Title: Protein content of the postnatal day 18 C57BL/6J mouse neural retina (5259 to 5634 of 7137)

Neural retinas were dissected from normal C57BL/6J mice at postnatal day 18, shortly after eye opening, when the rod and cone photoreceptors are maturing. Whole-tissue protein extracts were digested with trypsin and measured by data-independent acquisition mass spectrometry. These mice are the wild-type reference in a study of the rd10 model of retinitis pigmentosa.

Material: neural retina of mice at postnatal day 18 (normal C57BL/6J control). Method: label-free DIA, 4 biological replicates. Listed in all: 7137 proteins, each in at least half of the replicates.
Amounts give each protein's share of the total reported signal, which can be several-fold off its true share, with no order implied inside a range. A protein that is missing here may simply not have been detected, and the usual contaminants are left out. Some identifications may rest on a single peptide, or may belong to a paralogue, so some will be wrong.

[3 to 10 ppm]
Aatk (Serine/threonine-protein kinase LMTK1) [Q80YE4]; Abca3 (Phospholipid-transporting ATPase ABCA3) [Q8R420]; Abl1 (Tyrosine-protein kinase ABL1) [P00520]; Actr5 (Actin-related protein 5) [Q80US4]; Adgrb3 (Adhesion G protein-coupled receptor B3) [Q80ZF8]; Ago3 (Protein argonaute-3) [Q8CJF9]; Aif1l (Allograft inflammatory factor 1-like) [Q9EQX4]; Akap1 (A-kinase anchor protein 1, mitochondrial) [O08715]; Akr1b8 (Aldose reductase-related protein 2) [P45377]; Aldh1l2 (Mitochondrial 10-formyltetrahydrofolate dehydrogenase) [Q8K009]; Alg6 (Dolichyl pyrophosphate Man9GlcNAc2 alpha-1,3-glucosyltransferase) [Q3TAE8]; Alkbh3 (Alpha-ketoglutarate-dependent dioxygenase alkB homolog 3) [Q8K1E6]; Anapc7 (Anaphase-promoting complex subunit 7) [Q9WVM3]; Angel2 (Protein angel homolog 2) [Q8K1C0]; Ankrd46 (Ankyrin repeat domain-containing protein 46) [Q8BTZ5]; Ap4s1 (AP-4 complex subunit sigma-1) [Q9WVL1]; Apba1 (Amyloid-beta A4 precursor protein-binding family A member 1) [B2RUJ5].
Apc (Adenomatous polyposis coli protein) [Q61315]; Aplf (Aprataxin and PNK-like factor) [Q9D842]; Arap1 (Arf-GAP with Rho-GAP domain, ANK repeat and PH domain-containing protein 1) [Q4LDD4]; Arhgap21 (Rho GTPase-activating protein 21) [Q6DFV3]; Arhgap23 (Rho GTPase-activating protein 23) [Q69ZH9]; Arl13b (ADP-ribosylation factor-like protein 13B) [Q640N2]; Asic1 (Acid-sensing ion channel 1) [Q6NXK8]; Astn1 (Astrotactin-1) [Q61137]; Atg101 (Autophagy-related protein 101) [Q9D8Z6]; Atg16l1 (Autophagy-related protein 16-1) [Q8C0J2]; Atp2a3 (Sarcoplasmic/endoplasmic reticulum calcium ATPase 3) [Q64518]; Atxn3 (Ataxin-3) [Q9CVD2]; Bace1 (Beta-secretase 1) [P56818]; Baiap2 (BAR/IMD domain-containing adapter protein 2) [Q8BKX1]; Banp (Protein BANP) [Q8VBU8]; Bckdhb (2-oxoisovalerate dehydrogenase subunit beta, mitochondrial) [Q6P3A8]; Bcl2 (Apoptosis regulator Bcl-2) [P10417].
Birc2 (Baculoviral IAP repeat-containing protein 2) [Q62210]; Bltp1 (Bridge-like lipid transfer protein family member 1) [A2AAE1]; Bod1 (Biorientation of chromosomes in cell division protein 1) [Q5SQY2]; Bpgm (Bisphosphoglycerate mutase) [P15327]; Brwd3 (Bromodomain and WD repeat-containing protein 3) [A2AHJ4]; Btbd8 (BTB/POZ domain-containing protein 8) [D3YUB6]; Bud23 (18S rRNA (guanine-N(7))-methyltransferase) [Q9CY21]; Ca10 (Carbonic anhydrase-related protein 10) [P61215]; Cables2 (CDK5 and ABL1 enzyme substrate 2) [Q8K3M5]; Cacnb2 (Voltage-dependent L-type calcium channel subunit beta-2) [Q8CC27]; Cand2 (Cullin-associated NEDD8-dissociated protein 2) [Q6ZQ73]; Cast (Calpastatin) [P51125]; Cav2 (Caveolin-2) [Q9WVC3]; Cc2d1b (Coiled-coil and C2 domain-containing protein 1B) [Q8BRN9]; Ccdc12 (Coiled-coil domain-containing protein 12) [Q8R344]; Ccsap (Centriole, cilia and spindle-associated protein) [Q8QZT2]; Cd9 (CD9 antigen) [P40240].
Cd93 (Complement component C1q receptor) [O89103]; Cdadc1 (Cytidine and dCMP deaminase domain-containing protein 1) [Q8BMD5]; Cdh10 (Cadherin-10) [P70408]; Cdkn2c (Cyclin-dependent kinase 4 inhibitor C) [Q60772]; Celsr2 (Cadherin EGF LAG seven-pass G-type receptor 2) [Q9R0M0]; Cep250 (Centrosome-associated protein CEP250) [Q60952]; Cfap418 (Cilia- and flagella-associated protein 418) [Q3UJP5]; Chchd6 (MICOS complex subunit Mic25) [Q91VN4]; Chd6 (Chromodomain-helicase-DNA-binding protein 6) [A3KFM7]; Chl1 (Neural cell adhesion molecule L1-like protein) [P70232]; Chrna6 (Neuronal acetylcholine receptor subunit alpha-6) [Q9R0W9]; Ckm (Creatine kinase M-type) [P07310]; Clcc1 (Chloride channel CLIC-like protein 1) [Q99LI2]; Clmn (Calmin) [Q8C5W0]; Cluh (Clustered mitochondria protein homolog) [Q5SW19]; Cmc1 (COX assembly mitochondrial protein homolog) [Q9CPZ8]; Cmip (C-Maf-inducing protein) [Q9D486].
Cnnm3 (Metal transporter CNNM3) [Q32NY4]; Cnpy3 (Protein canopy homolog 3) [Q9DAU1]; Col4a1 (Collagen alpha-1(IV) chain) [P02463]; Col4a2 (Collagen alpha-2(IV) chain) [P08122]; Commd10 (COMM domain-containing protein 10) [Q8JZY2]; Commd8 (COMM domain-containing protein 8) [Q9CZG3]; Coq5 (2-methoxy-6-polyprenyl-1,4-benzoquinol methylase, mitochondrial) [Q9CXI0]; Cox16 (Cytochrome c oxidase assembly protein COX16 homolog, mitochondrial) [Q9CR63]; Cpeb4 (Cytoplasmic polyadenylation element-binding protein 4) [Q7TN98]; Cpne9 (Copine-9) [Q1RLL3]; Cpped1 (Serine/threonine-protein phosphatase CPPED1) [Q8BFS6]; Creg1 (Protein CREG1) [O88668]; Cry1 (Cryptochrome-1) [P97784]; Cspg4 (Chondroitin sulfate proteoglycan 4) [Q8VHY0]; Cys1 (Cystin-1) [Q8R4T1]; Dcun1d2 (DCN1-like protein 2) [Q8BZJ7]; Dcxr (L-xylulose reductase) [Q91X52].
Ddhd2 (Triacylglycerol hydrolase DDHD2) [Q80Y98]; Ddx27 (Probable ATP-dependent RNA helicase DDX27) [Q921N6]; Ddx49 (Probable ATP-dependent RNA helicase DDX49) [Q4FZF3]; Ddx54 (ATP-dependent RNA helicase DDX54) [Q8K4L0]; Ddx59 (Probable ATP-dependent RNA helicase DDX59) [Q9DBN9]; Desi1 (Desumoylating isopeptidase 1) [Q9CQT7]; Dnajc21 (DnaJ homolog subfamily C member 21) [E9Q8D0]; Dnajc27 (DnaJ homolog subfamily C member 27) [Q8CFP6]; Dnal1 (Dynein axonemal light chain 1) [Q05A62]; Doc2b (Double C2-like domain-containing protein beta) [P70169]; Dock3 (Dedicator of cytokinesis protein 3) [Q8CIQ7]; Dph6 (Diphthine--ammonia ligase) [Q9CQ28]; Dsp (Desmoplakin) [E9Q557]; Dync2i1 (Cytoplasmic dynein 2 intermediate chain 1) [Q8C761]; Efnb3 (Ephrin-B3) [O35393]; Ei24 (Etoposide-induced protein 2.4) [Q61070]; Eif2b1 (Translation initiation factor eIF2B subunit alpha) [Q99LC8].
Eif2d (Eukaryotic translation initiation factor 2D) [Q61211]; Elp6 (Elongator complex protein 6) [Q8BK75]; Eola1 (Protein EOLA1) [Q9D1F3]; Exoc6b (Exocyst complex component 6B) [A6H5Z3]; Extl3 (Exostosin-like 3) [Q9WVL6]; Fam174a (Membrane protein FAM174A) [Q9D3L0]; Fam193a (Protein FAM193A) [Q8CGI1]; Fam20b (Glycosaminoglycan xylosylkinase) [Q8VCS3]; Fgf12 (Fibroblast growth factor 12) [P61329]; Fig4 (Polyphosphoinositide phosphatase) [Q91WF7]; Fkbp1b (Peptidyl-prolyl cis-trans isomerase FKBP1B) [Q9Z2I2]; Foxj3 (Forkhead box protein J3) [Q8BUR3]; Fundc2 (FUN14 domain-containing protein 2) [Q9D6K8]; Fut11 (GDP-fucose protein O-fucosyltransferase 4) [Q8BHC9]; Gabra2 (Gamma-aminobutyric acid receptor subunit alpha-2) [P26048]; Galnt18 (Polypeptide N-acetylgalactosaminyltransferase 18) [Q8K1B9]; Galnt2 (Polypeptide N-acetylgalactosaminyltransferase 2) [Q6PB93].
Gamt (Guanidinoacetate N-methyltransferase) [O35969]; Gdap2 (Ganglioside-induced differentiation-associated protein 2) [Q9DBL2]; Golga3 (Golgin subfamily A member 3) [P55937]; Gpat4 (Glycerol-3-phosphate acyltransferase 4) [Q8K2C8]; Gpatch8 (G patch domain-containing protein 8) [A2A6A1]; Gpn1 (GPN-loop GTPase 1) [Q8VCE2]; Gprasp1 (G-protein coupled receptor-associated sorting protein 1) [Q5U4C1]; Gprin3 (G protein-regulated inducer of neurite outgrowth 3) [Q8BWS5]; Grk6 (G protein-coupled receptor kinase 6) [O70293]; Gtf2h2 (General transcription factor IIH subunit 2) [Q9JIB4]; Gtf2h4 (General transcription factor IIH subunit 4) [O70422]; Gtf2ird1 (General transcription factor II-I repeat domain-containing protein 1) [Q9JI57]; Herc2 (E3 ubiquitin-protein ligase HERC2) [Q4U2R1]; Hexd (Hexosaminidase D) [Q3U4H6]; Hlcs (Biotin--protein ligase) [Q920N2]; Hnmt (Histamine N-methyltransferase) [Q91VF2]; Hspa1l (Heat shock 70 kDa protein 1-like) [P16627].
Iba57 (Iron-sulfur cluster assembly factor IBA57, mitochondrial) [Q8CAK1]; Igsf11 (Immunoglobulin superfamily member 11) [P0C673]; Igsf9b (Protein turtle homolog B) [E9PZ19]; Ikbkb (Inhibitor of nuclear factor kappa-B kinase subunit beta) [O88351]; Il1rapl1 (Interleukin-1 receptor accessory protein-like 1) [P59823]; Ing1 (Inhibitor of growth protein 1) [Q9QXV3]; Ino80c (INO80 complex subunit C) [Q8BHA0]; Ints14 (Integrator complex subunit 14) [Q8R3P6]; Irak2 (Interleukin-1 receptor-associated kinase-like 2) [Q8CFA1]; Itga2 (Integrin alpha-2) [Q62469]; Itgb8 (Integrin beta-8) [Q0VBD0]; Itm2b (Integral membrane protein 2B) [O89051]; Jpt2 (Jupiter microtubule associated homolog 2) [Q6PGH2]; Kat8 (Histone acetyltransferase KAT8) [Q9D1P2]; Katnip (Katanin-interacting protein) [Q8C753]; Kcna6 (Potassium voltage-gated channel subfamily A member 6) [Q61923]; Kdm4c (Lysine-specific demethylase 4C) [Q8VCD7].
Kdr (Vascular endothelial growth factor receptor 2) [P35918]; Klhdc2 (Kelch domain-containing protein 2) [Q4G5Y1]; Kri1 (Protein KRI1 homolog) [Q8VDQ9]; Ksr1 (Kinase suppressor of Ras 1) [Q61097]; L3hypdh (Trans-L-3-hydroxyproline dehydratase) [Q9CXA2]; Lage3 (EKC/KEOPS complex subunit Lage3) [Q9CR70]; Letm2 (LETM1 domain-containing protein LETM2, mitochondrial) [Q7TNU7]; Letmd1 (LETM1 domain-containing protein 1) [Q924L1]; Lin7b (Protein lin-7 homolog B) [O88951]; Lmtk3 (Serine/threonine-protein kinase LMTK3) [Q5XJV6]; Lzts3 (Leucine zipper putative tumor suppressor 3) [A2AHG0]; Maco1 (Macoilin) [Q7TQE6]; Magt1 (Dolichyl-diphosphooligosaccharide--protein glycosyltransferase subunit MAGT1) [Q9CQY5]; Mak16 (Protein MAK16 homolog) [Q8BGS0]; Map3k5 (Mitogen-activated protein kinase kinase kinase 5) [O35099]; Map4k2 (Mitogen-activated protein kinase kinase kinase kinase 2) [Q61161]; Mapk14 (Mitogen-activated protein kinase 14) [P47811].
Mark1 (Serine/threonine-protein kinase MARK1) [Q8VHJ5]; Mark4 (MAP/microtubule affinity-regulating kinase 4) [Q8CIP4]; Mbtd1 (MBT domain-containing protein 1) [Q6P5G3]; Mcf2l (Guanine nucleotide exchange factor DBS) [Q64096]; Mcm2 (DNA replication licensing factor MCM2) [P97310]; Mcm3ap (Germinal-center associated nuclear protein) [Q9WUU9]; Mcmbp (Mini-chromosome maintenance complex-binding protein) [Q8R3C0]; Mcoln1 (Mucolipin-1) [Q99J21]; Mcrs1 (Microspherule protein 1) [Q99L90]; Me3 (NADP-dependent malic enzyme, mitochondrial) [Q8BMF3]; Med17 (Mediator of RNA polymerase II transcription subunit 17) [Q8VCD5]; Med19 (Mediator of RNA polymerase II transcription subunit 19) [Q8C1S0]; Med20 (Mediator of RNA polymerase II transcription subunit 20) [Q9R0X0]; Med23 (Mediator of RNA polymerase II transcription subunit 23) [Q80YQ2]; Megf8 (Multiple epidermal growth factor-like domains protein 8) [P60882]; Meig1 (Meiosis-expressed gene 1 protein) [Q61845]; Metap1d (Methionine aminopeptidase 1D, mitochondrial) [Q9CPW9].
Mettl9 (Protein-L-histidine N-pros-methyltransferase) [Q9EPL4]; Mfsd6 (Major facilitator superfamily domain-containing protein 6) [Q8CBH5]; Mgrn1 (E3 ubiquitin-protein ligase MGRN1) [Q9D074]; Mkln1 (Muskelin) [O89050]; Morc4 (MORC family CW-type zinc finger protein 4) [Q8BMD7]; Mospd2 (Motile sperm domain-containing protein 2) [Q9CWP6]; Mrpl15 (Large ribosomal subunit protein uL15m) [Q9CPR5]; Mrpl19 (Large ribosomal subunit protein bL19m) [Q9D338]; Mrpl24 (Large ribosomal subunit protein uL24m) [Q9CQ06]; Mrpl3 (Large ribosomal subunit protein uL3m) [Q99N95]; Mrpl39 (Large ribosomal subunit protein mL39) [Q9JKF7]; Mrps17 (Small ribosomal subunit protein uS17m) [Q9CQE3]; Mrps22 (Small ribosomal subunit protein mS22) [Q9CXW2]; Mrps33 (Small ribosomal subunit protein mS33) [Q9D2R8]; Mrps5 (Small ribosomal subunit protein uS5m) [Q99N87]; Mtfr1l (Mitochondrial fission regulator 1-like) [Q9CWE0]; Mtm1 (Myotubularin) [Q9Z2C5].
Mtss1 (Protein MTSS 1) [Q8R1S4]; Myh11 (Myosin-11) [O08638]; Myt1 (Myelin transcription factor 1) [Q8CFC2]; Nbn (Nibrin) [Q9R207]; Ndnf (Protein NDNF) [Q8C119]; Ndufaf5 (Arginine-hydroxylase NDUFAF5, mitochondrial) [A2APY7]; Nf2 (Merlin) [P46662]; Nfib (Nuclear factor 1 B-type) [P97863]; Nfix (Nuclear factor 1 X-type) [P70257]; Nfrkb (Nuclear factor related to kappa-B-binding protein) [Q6PIJ4]; Nicn1 (Nicolin-1) [Q9CQM0]; Nifk (MKI67 FHA domain-interacting nucleolar phosphoprotein) [Q91VE6]; Nlk (Serine/threonine-protein kinase NLK) [O54949]; Nol11 (Nucleolar protein 11) [Q8BJW5]; Nol6 (Nucleolar protein 6) [Q8R5K4]; Nol9 (Polynucleotide 5'-hydroxyl-kinase NOL9) [Q3TZX8]; Nudt18 (8-oxo-dGDP phosphatase NUDT18) [Q3U2V3].
Nudt19 (Acyl-coenzyme A diphosphatase NUDT19) [P11930]; Nup42 (Nucleoporin NUP42) [Q8CIC2]; Nyap2 (Neuronal tyrosine-phosphorylated phosphoinositide-3-kinase adapter 2) [Q8BM65]; Oasl2 (2'-5'-oligoadenylate synthase-like protein 2) [Q9Z2F2]; Ogfod1 (Prolyl 3-hydroxylase OGFOD1) [Q3U0K8]; Omg (Oligodendrocyte-myelin glycoprotein) [Q63912]; P0C913 (Overexpressed in colon carcinoma 1 protein homolog); Palmd (Palmdelphin) [Q9JHU2]; Panx1 (Pannexin-1) [Q9JIP4]; Parvb (Beta-parvin) [Q9ES46]; Paxip1 (PAX-interacting protein 1) [Q6NZQ4]; Pbx1 (Pre-B-cell leukemia transcription factor 1) [P41778]; Pcdhb14 (Protocadherin beta-14) [Q6PB90]; Pcdhga4 (Protocadherin gamma-A4) [Q91XY4]; Pdia5 (Protein disulfide-isomerase A5) [Q921X9]; Pdpr (Pyruvate dehydrogenase phosphatase regulatory subunit, mitochondrial) [Q7TSQ8]; Pgap3 (GPI-specific phospholipase A2-like PGAP3) [A2A559].
Phaf1 (Phagosome assembly factor 1) [Q922R1]; Phf1 (PHD finger protein 1) [Q9Z1B8]; Phospho2 (Pyridoxal phosphate phosphatase PHOSPHO2) [Q9D9M5]; Phykpl (5-phosphohydroxy-L-lysine phospho-lyase) [Q8R1K4]; Pias1 (E3 SUMO-protein ligase PIAS1) [O88907]; Pir (Pirin) [Q9D711]; Pisd (Phosphatidylserine decarboxylase proenzyme, mitochondrial) [Q8BSF4]; Pkn2 (Serine/threonine-protein kinase N2) [Q8BWW9]; Pla2g6 (85/88 kDa calcium-independent phospholipase A2) [P97819]; Plekhm2 (Pleckstrin homology domain-containing family M member 2) [Q80TQ5]; Pom121 (Nuclear envelope pore membrane protein POM 121) [Q8K3Z9]; Pomk (Protein O-mannose kinase) [Q3TUA9]; Ppip5k2 (Inositol hexakisphosphate and diphosphoinositol-pentakisphosphate kinase 2) [Q6ZQB6]; Ppp1r13b (Apoptosis-stimulating of p53 protein 1) [Q62415]; Ppp1r3f (Protein phosphatase 1 regulatory subunit 3F) [Q9JIG4]; Ppp1r42 (Protein phosphatase 1 regulatory subunit 42) [Q8R1Z4]; Ppp4r1 (Serine/threonine-protein phosphatase 4 regulatory subunit 1) [Q8K2V1].
Prkaa2 (5'-AMP-activated protein kinase catalytic subunit alpha-2) [Q8BRK8]; Prr12 (Proline-rich protein 12) [E9PYL2]; Ptgis (Prostacyclin synthase) [O35074]; Ptp4a2 (Protein tyrosine phosphatase type IVA 2) [O70274]; Ptpn12 (Tyrosine-protein phosphatase non-receptor type 12) [P35831]; Ptpre (Receptor-type tyrosine-protein phosphatase epsilon) [P49446]; Ptpro (Receptor-type tyrosine-protein phosphatase O) [E9Q612]; Qpctl (Glutaminyl-peptide cyclotransferase-like protein) [Q8BH73]; Rab13 (Ras-related protein Rab-13) [Q9DD03]; Rab30 (Ras-related protein Rab-30) [Q923S9]; Rab33a (Ras-related protein Rab-33A) [P97950]; Rabgap1l (Rab GTPase-activating protein 1-like) [A6H6A9]; Rad54l2 (Helicase ARIP4) [Q99NG0]; Rasa4 (Ras GTPase-activating protein 4) [Q6PFQ7]; Rasgrf1 (Ras-specific guanine nucleotide-releasing factor 1) [P27671]; Rbm24 (RNA-binding protein 24) [D3Z4I3]; Rbm45 (RNA-binding protein 45) [Q8BHN5].
Rcan3 (Calcipressin-3) [Q9JKK0]; Rfk (Riboflavin kinase) [Q8CFV9]; Riok3 (Serine/threonine-protein kinase RIO3) [Q9DBU3]; Riox1 (Ribosomal oxygenase 1) [Q9JJF3]; Rnaseh2b (Ribonuclease H2 subunit B) [Q80ZV0]; Rock1 (Rho-associated protein kinase 1) [P70335]; Rora (Nuclear receptor ROR-alpha) [P51448]; Rpgr (X-linked retinitis pigmentosa GTPase regulator) [Q9R0X5]; Rps6ka2 (Ribosomal protein S6 kinase alpha-2) [Q9WUT3]; Rrm1 (Ribonucleoside-diphosphate reductase large subunit) [P07742]; Rtn4ip1 (NAD(P)H oxidoreductase RTN4IP1, mitochondrial) [Q924D0]; S1pr1 (Sphingosine 1-phosphate receptor 1) [O08530]; Sbno2 (Protein strawberry notch homolog 2) [Q7TNB8]; Scarb1 (Scavenger receptor class B member 1) [Q61009]; Serpini1 (Neuroserpin) [O35684]; Sfr1 (Swi5-dependent recombination DNA repair protein 1 homolog) [Q8BP27]; Sfswap (Splicing factor, suppressor of white-apricot homolog) [Q3USH5].
Sh2d5 (SH2 domain-containing protein 5) [Q8JZW5]; Sh3bp5l (SH3 domain-binding protein 5-like) [Q99LH9]; Shmt1 (Serine hydroxymethyltransferase, cytosolic) [P50431]; Sirt6 (NAD-dependent protein deacylase sirtuin-6) [P59941]; Six6 (Homeobox protein SIX6) [Q9QZ28]; Slain2 (SLAIN motif-containing protein 2) [Q8CI08]; Slc1a6 (Excitatory amino acid transporter 4) [O35544]; Slc22a17 (Solute carrier family 22 member 17) [Q9D9E0]; Slc25a14 (Brain mitochondrial carrier protein 1) [Q9Z2B2]; Slc25a17 (Peroxisomal membrane protein PMP34) [O70579]; Slc25a24 (Mitochondrial adenyl nucleotide antiporter SLC25A24) [Q8BMD8]; Slc27a6 (Long-chain fatty acid transport protein 6) [E9Q9W4]; Slc35a3 (UDP-N-acetylglucosamine transporter) [Q8R1T4]; Slc39a3 (Zinc transporter ZIP3) [Q99K24]; Slc7a1 (High affinity cationic amino acid transporter 1) [Q09143]; Slc7a6 (Y+L amino acid transporter 2) [Q8BGK6]; Slitrk2 (SLIT and NTRK-like protein 2) [Q810C0].
Slx9 (Ribosome biogenesis protein SLX9 homolog) [P58468]; Smad4 (Mothers against decapentaplegic homolog 4) [P97471]; Snip1 (Smad nuclear-interacting protein 1) [Q8BIZ6]; Snx10 (Sorting nexin-10) [Q9CWT3]; Snx16 (Sorting nexin-16) [Q8C080]; Snx9 (Sorting nexin-9) [Q91VH2]; Spg21 (Maspardin) [Q9CQC8]; Spns1 (Protein spinster homolog 1) [Q8R0G7]; Spock2 (Testican-2) [Q9ER58]; Srp19 (Signal recognition particle 19 kDa protein) [Q9D7A6]; Srrm4 (Serine/arginine repetitive matrix protein 4) [Q8BKA3]; Stard7 (StAR-related lipid transfer protein 7, mitochondrial) [Q8R1R3]; Steap3 (Metalloreductase STEAP3) [Q8CI59]; Stk4 (Serine/threonine-protein kinase 4) [Q9JI11]; Stmn3 (Stathmin-3) [O70166]; Suclg2 (Succinate--CoA ligase [GDP-forming] subunit beta, mitochondrial) [Q9Z2I8]; Susd2 (Sushi domain-containing protein 2) [Q9DBX3].
Svop (Synaptic vesicle 2-related protein) [Q8BFT9]; Swsap1 (ATPase SWSAP1) [Q8VCI7]; Tac3 (Tachykinin-3) [P55099]; Tada1 (Transcriptional adapter 1) [Q99LM9]; Tarbp2 (RISC-loading complex subunit TARBP2) [P97473]; Tceal1 (Transcription elongation factor A protein-like 1) [Q921P9]; Tdp2 (Tyrosyl-DNA phosphodiesterase 2) [Q9JJX7]; Tefm (Transcription elongation factor, mitochondrial) [Q5SSK3]; Tgfbr1 (TGF-beta receptor type-1) [Q64729]; Tgm2 (Protein-glutamine gamma-glutamyltransferase 2) [P21981]; Thada (tRNA (32-2'-O)-methyltransferase regulator THADA) [A8C756]; Thnsl2 (Threonine synthase-like 2) [Q80W22]; Tmem145 (Transmembrane protein 145) [Q8C4U2]; Tmem186 (Transmembrane protein 186) [Q9CR76]; Tor1a (Torsin-1A) [Q9ER39]; Trim24 (Transcription intermediary factor 1-alpha) [Q64127]; Trip10 (Cdc42-interacting protein 4) [Q8CJ53].
Trmt10c (tRNA methyltransferase 10 homolog C) [Q3UFY8]; Trmt2a (tRNA (uracil-5-)-methyltransferase homolog A) [Q8BNV1]; Ttc21b (Tetratricopeptide repeat protein 21B) [Q0HA38]; Ttc39b (Tetratricopeptide repeat protein 39B) [Q8BYY4]; Tut4 (Terminal uridylyltransferase 4) [B2RX14]; Ube2q1 (Ubiquitin-conjugating enzyme E2 Q1) [Q7TSS2]; Ubtd2 (Ubiquitin domain-containing protein 2) [Q6PGH0]; Uimc1 (BRCA1-A complex subunit RAP80) [Q5U5Q9]; Unk (RING finger protein unkempt homolog) [Q8BL48]; Usp30 (Ubiquitin carboxyl-terminal hydrolase 30) [Q3UN04]; Usp48 (Ubiquitin carboxyl-terminal hydrolase 48) [Q3V0C5]; Usp6nl (USP6 N-terminal-like protein) [Q80XC3]; Utp20 (Small subunit processome component 20 homolog) [Q5XG71]; Uxt (Protein UXT) [Q9WTZ0]; Vamp7 (Vesicle-associated membrane protein 7) [P70280]; Vtcn1 (V-set domain containing T-cell activation inhibitor 1) [Q7TSP5]; Wdr20 (WD repeat-containing protein 20) [Q9D5R2].
Wdr43 (WD repeat-containing protein 43) [Q6ZQL4]; Wdr45 (WD repeat domain phosphoinositide-interacting protein 4) [Q91VM3]; Wdsub1 (WD repeat, SAM and U-box domain-containing protein 1) [Q9D0I6]; Whr1 (Winged helix repair factor 1) [Q9JHN8]; Wwp2 (NEDD4-like E3 ubiquitin-protein ligase WWP2) [Q9DBH0]; Yap1 (Transcriptional coactivator YAP1) [P46938]; Ythdc2 (3'-5' RNA helicase YTHDC2) [B2RR83]; Zc3h12c (Probable ribonuclease ZC3H12C) [Q5DTV4]; Zcrb1 (Zinc finger CCHC-type and RNA-binding motif-containing protein 1) [Q9CZ96]; Zdhhc2 (Palmitoyltransferase ZDHHC2) [P59267]; Zdhhc3 (Palmitoyltransferase ZDHHC3) [Q8R173]; Zeb2 (Zinc finger E-box-binding homeobox 2) [Q9R0G7]; Zfp37 (Zinc finger protein 37) [P17141]; Zfp41 (Zinc finger protein 41) [Q02526]; Zmat4 (Zinc finger matrin-type protein 4) [Q8BZ94]; Zmym5 (Zinc finger MYM-type protein 5) [Q3U2E2]; Znf280c (Zinc finger protein 280C) [Q6P3Y5].
Znf532 (Zinc finger protein 532) [Q6NXK2]; Zscan26 (Zinc finger and SCAN domain-containing protein 26) [Q5RJ54].